## Uncharacterized protein (PF3D7_1025800), Plasmodium falciparum [C6S3D5]

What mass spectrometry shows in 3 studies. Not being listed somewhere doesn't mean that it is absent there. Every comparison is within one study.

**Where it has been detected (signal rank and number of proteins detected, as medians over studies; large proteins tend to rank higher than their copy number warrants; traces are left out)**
* cultured cells  no. 990 of 4100 (1 study)
* gametocytes  no. 2100 of 4300 (1 study)
* asexual blood stage (Plasmodium falciparum with Homo sapiens)  no. 3500 of 5900 (1 study)

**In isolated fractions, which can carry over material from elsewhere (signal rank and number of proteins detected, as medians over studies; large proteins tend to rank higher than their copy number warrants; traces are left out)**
* gametocytes, 45-60% sucrose fraction  no. 220 of 1700 (1 study)
* gametocytes, 35-45% sucrose fraction  no. 230 of 1700 (1 study)

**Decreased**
* Plasmodium falciparum gametocytes in cultured human red blood cells | GD1 knockout vs wild type, day 5 | 1.8x (n=5)